# Sphingoid long-chain bases in human Huh7 hepatoma cells fed palmitate

Human Huh7 hepatoma cells were given 100 µM palmitate bound to albumin for 48 hours. Their lipids were then hydrolyzed with strong alkali to strip the fatty acids from ceramides and complex sphingolipids, leaving the free sphingoid long-chain bases. These bases are made by serine palmitoyltransferase, which joins serine to a fatty acyl-CoA, so the base carries two more carbons than the acyl chain it came from.

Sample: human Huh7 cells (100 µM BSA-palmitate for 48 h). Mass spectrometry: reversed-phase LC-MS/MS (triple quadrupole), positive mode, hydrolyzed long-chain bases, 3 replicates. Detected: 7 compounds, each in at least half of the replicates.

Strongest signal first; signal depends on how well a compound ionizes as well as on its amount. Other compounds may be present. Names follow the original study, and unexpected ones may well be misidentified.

- SPB 18:1
- SPB 18:0
- SPB 20:1
- SPB 19:1
- SPB 20:2
- SPB 20:0
- SPB 19:0

The C18 base with one double bond, sphingosine, is the main sphingoid backbone of mammalian sphingolipids, and it far outweighs every other base here. Names give only carbon number and double bonds, so straight-chain and branched bases of the same composition are counted together.